## Phosphatidylinositol-3,5-bisphosphate 3-phosphatase MTMR14 (MTMR14) in Homo sapiens [Q8NCE2]

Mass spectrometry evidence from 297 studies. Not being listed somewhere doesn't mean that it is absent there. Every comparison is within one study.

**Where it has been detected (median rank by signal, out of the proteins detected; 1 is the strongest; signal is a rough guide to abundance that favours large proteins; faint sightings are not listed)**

* pancreatic stroma: #620 of 5300 (1 study)
* oocytes: #780 of 1900 (1 study)
* 2-cell embryo: #1500 of 6100 (1 study)
* germinal vesicle oocytes: #1500 of 6000 (1 study)
* THP-1 macrophages (Homo sapiens with Vaccinia virus): #1900 of 7200 (1 study)
* intermediate monocytes: #1500 of 4100 (1 study)
* MDA-MB-231-LM2 cells: #1900 of 5600 (1 study)
* LM2 cells: #2200 of 7100 (1 study)
* AsPC-1 cells: #2000 of 5300 (2 studies, 550 to 3400)
* HMy2.C1R cells: #2400 of 7700 (1 study)
* monocytes: #1800 of 3900 (1 study)
* OCI-AML2 cells: #2000 of 4400 (1 study)
* exocrine pancreas parenchyma: #2400 of 5900 (1 study)
* IMR-90 cells: #2800 of 7500 (1 study)
* iPSC-derived microglia: #2600 of 6500 (3 studies, 2100 to 3700)
* blood platelets: #2000 of 3700 (2 studies, 1900 to 2100)
* sputum: #1700 of 2600 (1 study)
* monocyte-derived macrophages: #2500 of 5700 (4 studies, 1900 to 3400)
* iPSC-derived macrophages: #2500 of 5300 (3 studies, 2300 to 2600)
* blood neutrophils: #2200 of 4100 (5 studies, 1300 to 2600)
* KM12L4a cells: #2600 of 5600 (1 study)
* MUTZ-3 cells: #2200 of 4200 (1 study)
* low-grade serous ovarian cancer cells: #2000 of 3400 (1 study)
* NALM-6 cells: #3200 of 8100 (1 study)
* platelets: #2100 of 3800 (2 studies, 2000 to 2300)
* SK-N-BE(2) cells: #3100 of 7600 (1 study)
* THP-1 macrophages: #2600 of 5200 (6 studies, 1700 to 3300)
* hCMEC/D3 cells: #2100 of 3200 (1 study)
* giant cell tumor of bone cells: #3200 of 7000 (1 study)
* CD34+ hematopoietic stem/progenitor cells: #3200 of 7000 (1 study)
* mature monocyte-derived dendritic cells: #2300 of 3800 (1 study)
* monocyte-derived mature dendritic cells: #2400 of 3900 (1 study)
* THP-1 cells: #3000 of 6100 (9 studies, middle half 2300 to 3700)
* D283 Med cells: #3800 of 9600 (1 study)
* iPS cells: #3300 of 7100 (2 studies, 2900 to 3700)
* SK-BR-3 cells: #2900 of 5600 (1 study)
* microglia: #3400 of 7200 (1 study)
* peripheral blood mononuclear cells: #3200 of 6300 (3 studies, 2000 to 3300)
* K562 cells: #3400 of 7300 (11 studies, middle half 3200 to 4100)
* placenta barrier model: #3400 of 7000 (1 study)
* mesangial cells: #3300 of 6800 (1 study)
* pleura: #3000 of 5500 (1 study)
* monocyte-derived mature dendritic cells (Homo sapiens with Human alphaherpesvirus 1): #2600 of 3900 (1 study)
* HFFF-TERT fibroblasts: #3100 of 5700 (1 study)
* T-ALL cells: #3600 of 7500 (1 study)
* melanoma cells: #3600 of 7400 (1 study)
* neutrophils: #3000 of 5000 (1 study)
* SaOS-2 cells: #3500 of 7000 (1 study)
* SNU-423 cells: #3400 of 6600 (1 study)
* MV4-11 cells: #3600 of 7400 (3 studies, 2800 to 4000)
* organotypic epidermis: #3500 of 6700 (1 study)
* osteoblasts: #3600 of 7100 (1 study)
* HFFF-TERT fibroblasts (Homo sapiens with Vaccinia virus): #3300 of 5800 (1 study)
* iPSC-derived neurons: #3900 of 8200 (2 studies, 3200 to 4600)
* MRC-5 cells: #3300 of 5900 (1 study)
* T24 cells: #3800 of 7700 (2 studies, 2800 to 4900)
* HEK293T cells: #3800 of 7600 (12 studies, middle half 3300 to 4800)
* Hep3B2.1-7 cells: #3600 of 6600 (1 study)
* T47D cells: #3300 of 5600 (3 studies, 2300 to 3600)
* bronchoalveolar lavage fluid: #3000 of 4600 (1 study)
* colon: #3100 of 4800 (1 study)
* bone marrow mesenchymal stem cells: #3700 of 7100 (1 study)
* MCF-7 cells: #3900 of 7800 (9 studies, middle half 3500 to 4100)
* MM.1S cells: #3700 of 6900 (4 studies, 3400 to 3800)
* mesenchymal stem cells: #3700 of 6900 (2 studies, 3300 to 4200)
* myocardium: #3500 of 6000 (1 study)
* GP2d cells: #3600 of 6200 (1 study)
* MRC-5 cells (Homo sapiens with Simian adenovirus Y25 with Severe acute respiratory syndrome coronavirus 2): #3500 of 5900 (1 study)
* hESC-derived organoids: #3800 of 7200 (1 study)
* Calu-3 cells (Homo sapiens with Severe acute respiratory syndrome coronavirus 2): #3900 of 7400 (1 study)
* MCF7 and T47D cells: #3900 of 7400 (1 study)
* kidney tubular epithelial cells: #4400 of 9200 (1 study)
* A375 cells: #3800 of 6800 (7 studies, 2700 to 4800)
* AML cells: #3600 of 6200 (2 studies, 3100 to 4200)
* brain: #3700 of 6300 (1 study)
* OPM-2 cells: #4200 of 8100 (1 study)
* hTERT RPE-1 cells: #4100 of 7800 (2 studies, 3600 to 4600)
* blastocyst: #3500 of 5800 (1 study)
* Flp-In 293 cells: #4100 of 7700 (1 study)
* H460 cells: #3800 of 6500 (1 study)
* lymphoma cell lines: #4500 of 9100 (1 study)
* MEG-01 cells: #4000 of 7300 (2 studies, 3400 to 4600)
* kidney tubulointerstitium: #3900 of 6800 (1 study)
* induced pluripotent stem cells: #4200 of 7900 (10 studies, middle half 3800 to 4500)
* PSN1 cells: #4500 of 8900 (1 study)
* SUM159PT cells: #3600 of 5600 (1 study)
* BT-474 cells: #3600 of 5800 (4 studies, 2800 to 5200)
* TEX cells: #3900 of 6800 (1 study)
* 1321N1 cells: #5000 of 11000 (1 study)
* LNCaP cells: #4100 of 7400 (2 studies, 3700 to 4500)
* U2OS cells: #4300 of 8000 (5 studies, 3400 to 5300)
* THP-1 cells (Homo sapiens with Semliki Forest virus): #3400 of 4900 (1 study)
* MDA-MB-231 cells: #4100 of 7000 (8 studies, middle half 3600 to 4400)
* Jurkat cells: #4300 of 7500 (8 studies, middle half 3700 to 4500)
* U937 cells: #3700 of 5700 (4 studies, 1700 to 4300)
* RPMI-8226 cells: #3900 of 6200 (2 studies, 2800 to 5000)
* PC-3 cells: #4700 of 9000 (1 study)
* RKO cells: #4100 of 7000 (3 studies, 4000 to 4600)
* HUVEC: #4600 of 8500 (3 studies, 3900 to 5300)
* VCaP cells: #4200 of 7100 (1 study)
* cervical squamous cell carcinoma cells: #4000 of 6300 (1 study)
* iPSC-derived neural cells: #4600 of 8300 (1 study)
* CD4+ T cells: #4400 of 7700 (2 studies, 3700 to 5200)
* embryonic stem cells: #4800 of 9000 (3 studies, 4600 to 5600)
* Ramos cells: #4200 of 6800 (1 study)
* iPSC-derived endothelial cells: #4200 of 6700 (1 study)
* U1 cells (Homo sapiens with Human immunodeficiency virus 1): #4100 of 6400 (1 study)
* H1299 cells: #4400 of 7500 (2 studies, 3900 to 5000)
* SKM-1 cells: #3900 of 6000 (1 study)
* SH-SY5Y cells: #4900 of 9400 (4 studies, 4200 to 5700)
* A549-ACE2 cells (Homo sapiens with Severe acute respiratory syndrome coronavirus 2): #4100 of 6300 (1 study)
* A549-ACE2 cells: #4100 of 6300 (1 study)
* SK-MEL-2 cells: #4200 of 6600 (1 study)
* LP-1 cells: #4600 of 8100 (1 study)
* jejunal enteroids: #4200 of 6700 (1 study)
* trophectoderm-like cells: #4800 of 8600 (1 study)
* OCI-Ly1 cells: #4600 of 7900 (1 study)
* A549 cells: #4600 of 7900 (9 studies, middle half 4200 to 5200)
* JeKo-1 cells: #3800 of 5500 (1 study)
* ovarian clear cell carcinoma cells: #4000 of 6100 (1 study)
* skin organoid epidermis: #4400 of 7100 (1 study)
* iPSC-derived cardiomyocytes: #5400 of 11000 (1 study)
* heart left ventricle: #4300 of 6800 (2 studies, 3500 to 5100)
* colorectal cancer organoids: #4200 of 6400 (1 study)
* induced neurons: #4900 of 8700 (2 studies, 3500 to 6300)
* liver sinusoidal endothelial cells: #4300 of 6800 (1 study)
* OVCAR-8 cells: #4300 of 6600 (1 study)
* osteosarcoma cells: #4400 of 7100 (1 study)
* T-REx-293 cells: #5000 of 8900 (1 study)
* MIA PaCa-2 cells: #4400 of 7000 (3 studies, 4200 to 5600)
* SW480 cells: #4900 of 8500 (3 studies, 4800 to 5200)
* SK-MEL-28 cells: #5500 of 11000 (1 study)
* urothelial cells: #4600 of 7500 (1 study)
* mobilized peripheral blood CD34+ cells: #4800 of 8300 (1 study)
* HEK293 cells: #4800 of 8200 (13 studies, middle half 3800 to 5000)
* renal proximal tubular epithelial cells: #4600 of 7500 (1 study)
* urothelial cells (Homo sapiens with BK polyomavirus): #4600 of 7500 (1 study)
* Mono-Mac-6 cells: #4100 of 6000 (1 study)
* renal proximal tubular epithelial cells (Homo sapiens with BK polyomavirus): #4600 of 7500 (1 study)
* PANC-1 cells: #4900 of 8400 (1 study)
* iPSC-derived astrocytes (Homo sapiens with JC polyomavirus): #4600 of 7600 (1 study)
* Huh7 cells (Homo sapiens with SARS coronavirus): #4300 of 6500 (1 study)
* intestinal organoid monolayers (Homo sapiens with microbial community): #4200 of 6300 (1 study)
* JJN-3 cells: #4900 of 8400 (1 study)
* HCT116 cells: #5000 of 8700 (5 studies, 4100 to 6600)
* SNU-C5 cells (Homo sapiens with Escherichia coli): #5100 of 9100 (1 study)
* umbilical vein endothelial cells: #4300 of 6500 (1 study)
* endothelial colony forming cells: #4900 of 8300 (1 study)
* A549 cells (Homo sapiens with Simian adenovirus Y25 with Severe acute respiratory syndrome coronavirus 2): #4300 of 6400 (1 study)
* leukemic stem/progenitor cells: #4800 of 7800 (1 study)
* HFFF-TERT fibroblasts (Homo sapiens with Human betaherpesvirus 5): #4800 of 7800 (1 study)
* adrenal gland: #4500 of 6900 (2 studies, 3800 to 5200)
* Huh7 cells: #4900 of 8200 (5 studies, 4600 to 6400)
* HMC3 cells: #4900 of 8200 (1 study)
* head and neck squamous cell carcinoma tumor: #5200 of 9200 (1 study)
* DLD-1 cells: #5200 of 8900 (3 studies, 4600 to 5700)
* Huh7 cells (Homo sapiens with MERS coronavirus): #4500 of 6900 (1 study)
* HT-1080 cells: #5100 of 8500 (2 studies, 4400 to 5700)
* GAMG cells: #4600 of 7000 (2 studies, 4500 to 4700)
* liver metastasis: #4600 of 7000 (1 study)
* kidney: #4400 of 6400 (1 study)
* NCI-H929 cells: #5100 of 8500 (1 study)
* glioma stem cells: #5200 of 8500 (2 studies, 4300 to 6000)
* SNU-C5 cells: #5000 of 8000 (1 study)
* 293T cells (Homo sapiens with Severe acute respiratory syndrome coronavirus 2): #4900 of 7600 (1 study)
* pancreatic tumor: #5100 of 8200 (2 studies, 4200 to 6000)
* 293T cells: #4900 of 7600 (1 study)
* embryoid bodies: #4800 of 7200 (1 study)
* BT-549 cells: #4900 of 7500 (1 study)
* MFM223 and MDA-MB-231 cells: #4700 of 6900 (1 study)
* Huh7 cells (Homo sapiens with Severe acute respiratory syndrome coronavirus 2): #5000 of 7600 (1 study)
* synovial membrane: #4800 of 7000 (1 study)
* LS1034 cells: #5100 of 7900 (1 study)
* lung: #5700 of 9800 (2 studies, 5100 to 6300)
* HT-29 cells: #5500 of 9100 (3 studies, 3100 to 5600)
* H441 cells: #5100 of 7700 (2 studies, 4900 to 5300)
* MCF10A cells: #5000 of 7400 (3 studies, 3100 to 5800)
* SW620 cells: #5200 of 7900 (1 study)
* RC-K8 cells: #5100 of 7800 (1 study)
* MDA-MB-468 cells: #5300 of 8200 (2 studies, 3700 to 6900)
* HEK293 Flp-In cells: #5400 of 8400 (1 study)
* blood outgrowth endothelial cells: #5300 of 8300 (1 study)
* SW1463 cells: #5500 of 8600 (1 study)
* HAP1 cells: #5400 of 8600 (3 studies, 3800 to 5700)
* HepG2 cells: #5600 of 9000 (2 studies, 5500 to 5800)
* ARPE-19 cells: #5400 of 8300 (1 study)
* liver endothelial cells: #5500 of 8400 (1 study)
* LS180 cells: #6300 of 11000 (1 study)
* cardiac endothelial cells: #5500 of 8400 (1 study)
* BT-20 cells: #5400 of 8100 (1 study)
* cultured cancer cells: #5500 of 8300 (1 study)
* aortic endothelial cells: #5600 of 8600 (1 study)
* NCI-H1975 cells: #5400 of 7900 (1 study)
* lung endothelial cells: #5700 of 8500 (1 study)
* NCI-H660 cells: #6000 of 9500 (1 study)
* iPSC-derived dopaminergic neurons: #5800 of 8800 (1 study)
* kidney endothelial cells: #5700 of 8500 (1 study)
* LPS141 cells: #5600 of 8200 (1 study)
* brain endothelial cells: #5700 of 8500 (1 study)
* prefrontal cortex: #5800 of 8500 (1 study)
* medulloblastoma: #5700 of 8200 (1 study)
* medulloblastoma tumor: #5700 of 8300 (1 study)
* MAST109 cells: #6100 of 8700 (1 study)
* foreskin fibroblasts: #6200 of 9000 (1 study)
* colorectal tumor: #6600 of 10000 (1 study)
* Merkel cell carcinoma xenograft tumor (Homo sapiens with Mus musculus): #7100 of 11000 (1 study)

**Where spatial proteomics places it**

* cytosol: U2OS cells, SGBS adipocytes, SGBS preadipocytes
* cytosol, including cytoskeleton: MCF7 cells, NCI-H322 cells

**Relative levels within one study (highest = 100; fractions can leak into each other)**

* haematopoietic and lymphoid cancer cell lines 100, pleura cancer cell lines 56, skin cancer cell lines 51, breast cancer cell lines 50, down to upper aerodigestive tract cancer cell lines 24
* LCC2 cells 100, MCF7 cells 97, BT-549 cells 69, HCC1954 cells 69, down to HCC1569 cells 49
* MDA-MB-231 cells 100, HCC2157 cells 83, BT-549 cells 81, SUM185PE cells 73, down to HCC1937 cells 55
* SK-MEL-2 cells 100, MCF7 cells 83, Jurkat cells 49, NCI-H1975 cells 47, down to A431 cells 16
* AsPC-1 cells 100, Panc 10.05 cells 30, MIA PaCa-2 cells 28, SW1990 cells 21, down to HPAC cells 9

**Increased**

* human 22Rv1 prostate cancer cells vs human RWPE-1 benign prostate epithelial cells; 22Rv1 prostate cancer cells vs benign RWPE-1 cells, both in MEM: 2.1x (n=3)
* human Daoy medulloblastoma cells; LIN28B siRNA vs non-targeting control siRNA: 1.6x (n=3)
* human iPSC-derived cells carrying doxycycline-inducible NGN2, cultured feeder-free; day 7 of neuronal induction vs undifferentiated iPSCs: 1.6x (n=3)
* human iPSC-derived cells carrying doxycycline-inducible NGN2, cultured feeder-free; day 14 of neuronal induction vs undifferentiated iPSCs: 1.6x (n=3)
* liver tissue from patients with hepatocellular carcinoma; hepatocellular carcinoma tumor vs adjacent non-tumor tissue: 1.7x (n=124)
* human LM3 hepatocellular carcinoma cells; MALAT1 knockdown vs negative control: quantified only in MALAT1 knockdown (n=3)
* human LNCaP prostate cancer cells vs human RWPE-1 benign prostate epithelial cells; LNCaP prostate cancer cells vs benign RWPE-1 cells, both in MEM: 1.7x (n=3)
* human LUHMES cells differentiated towards neurons in culture; day 15 of differentiation vs day 0, wild type: 2x (n=3)
* human MCF-7 breast cancer cells FACS-sorted from 3D spheroids; co-culture with neural progenitor cells vs spheroids alone: 1.3x (n=4)
* human MDA-MB-231 triple-negative breast cancer cells; radioresistant vs parental (radiosensitive): 2x (n=3)
* human PC3 prostate cancer cells vs human RWPE-1 benign prostate epithelial cells; PC3 prostate cancer cells vs benign RWPE-1 cells, both in MEM: 2.8x (n=3)
* human SK-HEP-1 hepatocellular carcinoma cells; 3D culture vs 2D culture: 1.9x (n=4)
* human U2OS osteosarcoma cells; Nutlin-3a (24 h) vs DMSO, in parental cells: 1.5x (n=10)

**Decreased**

* human ASC/TERT1 adipose-derived mesenchymal stem cells carrying an empty vector; osteogenic induction for 14 days vs growth medium (day 0), mock control cells: 1.7x (n=3)
* primary B cells isolated from human peripheral blood and cultured; EBV infection (28 days) vs uninfected: 1.3x (n=3)
* brain tissue from human donors; c9+FTLD-TDP vs healthy control: 3.1x (n=10)
* 10-week cortical organoids differentiated from human induced pluripotent stem cells vs human induced pluripotent stem cells (UCLiOO017-A-1 line); cortical organoids (IDMA medium) vs undifferentiated iPSCs: quantified only in iPSC (n=3)
* microdissected parenchymal regions of pancreas from pancreatic ductal adenocarcinoma patients; neoplastic parenchyma vs histologically healthy acinar parenchyma: 2.1x (n=9)
* human HEK293 Flp-In T-REx cells; ATP5MG-tFT vs ILE-Deg-tFT expression: 1.7x (n=4)
* induced hepatocytes differentiated from human iPSCs in culture vs human induced pluripotent stem cells; induced hepatocytes vs iPSCs, both control: quantified only in iPSC control (n=5)
* human KOLF2.1J iPSCs differentiated into neurons in culture; day 7 of neuronal differentiation vs undifferentiated iPSCs: 1.6x (n=5)
* human KOLF2.1J iPSCs differentiated into neurons in culture; day 10 of neuronal differentiation vs undifferentiated iPSCs: 1.7x (n=5)
* human KOLF2.1J iPSCs differentiated into neurons in culture; day 14 of neuronal differentiation vs undifferentiated iPSCs: 2.1x (n=5)
* human KOLF2.1J iPSCs differentiated into neurons in culture; day 21 of neuronal differentiation vs undifferentiated iPSCs: 2.2x (n=5)
* human KOLF2.1J iPSCs differentiated into neurons in culture; day 28 of neuronal differentiation vs undifferentiated iPSCs: 3x (n=5)
* human Ff-I01 iPSCs differentiated into hepatocyte-like cells in 2D culture; day 7 of differentiation vs day 0 iPSCs: 1.6x (n=3)
* human Ff-I01 iPSCs differentiated into hepatocyte-like cells in 2D culture; day 9 of differentiation vs day 0 iPSCs: 1.6x (n=3)
* human Ff-I01 iPSCs differentiated into hepatocyte-like cells in 2D culture; day 11 of differentiation vs day 0 iPSCs: 2.2x (n=3)
* human Ff-I01 iPSCs differentiated into hepatocyte-like cells in 2D culture; day 13 of differentiation vs day 0 iPSCs: 2.4x (n=3); this study has 2 more such comparisons
* in vitro differentiated human SGBS adipocytes; 10 µM TBBPA vs DMSO (8 days): 1.6x (n=4)
* human SH-SY5Y neuroblastoma cells; differentiated vs undifferentiated, wild type: 2.3x (n=3)

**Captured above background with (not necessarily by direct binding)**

* StcE E447D mucin pull-downs from human Capan-2 pancreatic cancer cell lysate vs human Capan-2 pancreatic cancer cell lysate; StcE E447D pull-down vs unenriched lysate: 12x (n=3)
* anti-FLAG pull-downs from human CHLA-06 atypical teratoid rhabdoid tumor cells; 3xFLAG-AMBRA1 pull-down vs 3xFLAG alone, both with pevonedistat: 2.3x (n=5)
* anti-HA pull-downs from human cultured cells arrested in mitosis with nocodazole and treated with BI-2536; PLK1-3HA pull-down vs control pull-down: quantified only in PLK1-3HA (n=6)
* BioID streptavidin pull-downs from human HEK293T cells; TRMT112-BirA* pull-down vs BirA* alone: 2.8x (n=5)
* anti-FLAG pull-downs from human iPSC-derived neurons; FLAG-Tau V337M pull-down vs no-tag control: 3.3x (n=8)

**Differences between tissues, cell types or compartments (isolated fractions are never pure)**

* Homo sapiens; foreskin fibroblasts vs HS980 embryonic stem cells: 1.4x lower (n=3)
* Homo sapiens; HT-29 cells vs iPSCs: 1.6x higher (n=3)

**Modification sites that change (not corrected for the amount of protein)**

* S415 phosphorylation (Q8NCE2): human BT-474 cells; 10% serum (10 min) vs untreated: 4.9x lower (n=4)
* S415 phosphorylation (Q8NCE2): human cardiac myocytes (HCM) in culture; 10% serum (10 min) vs untreated: 11x lower (n=4)
* S415 phosphorylation (Q8NCE2): human PANC-1 pancreatic carcinoma cells; vvDD-IL2 vaccinia virus infection vs mock: 1.5x lower (n=4)
* S415 phosphorylation (Q8NCE2): human retinal pigment epithelial cells; okadaic acid vs untreated: 1.4x lower (n=3)
* S514 phosphorylation (Q8NCE2): human BT-474 cells; 10% serum (10 min) vs untreated: 4.4x higher (n=4)
* S529 phosphorylation (Q8NCE2): human pluripotent stem cells differentiating into cerebral organoids; 8 days vs 0 min of differentiation: 1.5x lower (n=4)
* S530 phosphorylation (Q8NCE2): human 5637 bladder cancer cells; hypoxia and glucose deprivation vs normoxia and glucose-replete: 4x lower (n=3)
* S530 phosphorylation (Q8NCE2): human BL-2 Burkitt lymphoma cells; rapamycin vs DMSO, both with anti-IgM: 1.5x lower (n=2)
* S530 phosphorylation (Q8NCE2): human cardiac myocytes (HCM) in culture; 10% serum (10 min) vs untreated: 2.5x higher (n=4)
* S530 phosphorylation (Q8NCE2): human DLD-1 cells; 10% serum (10 min) vs untreated: 2.1x higher (n=4)
* S530 phosphorylation (Q8NCE2): human pancreatic ductal adenocarcinoma cells; copanlisib plus subasumstat (24 h) vs vehicle control (24 h): 1.7x lower (n=3)
* S530 phosphorylation (Q8NCE2): human SW-480 colorectal adenocarcinoma cells; LB-100 (4 µM, 12 h) vs untreated: 1.5x higher (n=4)
* S624 phosphorylation (Q8NCE2): human MIA PaCa-2 cells; 10% serum (10 min) vs untreated: 2.6x lower (n=4)
* S624 phosphorylation (Q8NCE2): human PANC-1 pancreatic carcinoma cells; vvDD-IL2 vaccinia virus infection vs mock: 1.7x lower (n=4)
* S624 phosphorylation (Q8NCE2): human retinal pigment epithelial cells; USP7 inhibitor (2 h) vs untreated: 1.9x higher (n=3)
* S624 phosphorylation (Q8NCE2): human retinal pigment epithelial cells; USP7 inhibitor (4 h) vs untreated: 2.7x higher (n=2)
* S624 phosphorylation (Q8NCE2): human retinal pigment epithelial cells; okadaic acid vs untreated: 3.5x higher (n=3)
* S624 phosphorylation (Q8NCE2): human RPE-1 retinal pigment epithelial cells; DYRK1A(WT)-SFB overexpression vs parental: 2x higher (n=4)
* S624 phosphorylation (Q8NCE2): human RPE-1 retinal pigment epithelial cells; kinase-dead DYRK1A(K188R)-SFB vs wild-type DYRK1A-SFB overexpression: 1.7x lower (n=4)
* S624 phosphorylation (Q8NCE2): human WM239a melanoma cells stably expressing BRAF V600E; trametinib (1 µM, 2 h) vs DMSO: 2.4x lower (n=4)
* S626 phosphorylation (Q8NCE2): washed blood platelets from healthy adult volunteers; CRP-XL (10 µg/ml, 5 min) vs resting: 2x higher (n=5)
* S646 phosphorylation (Q8NCE2): human retinal pigment epithelial cells; okadaic acid vs untreated: 1.5x higher (n=3)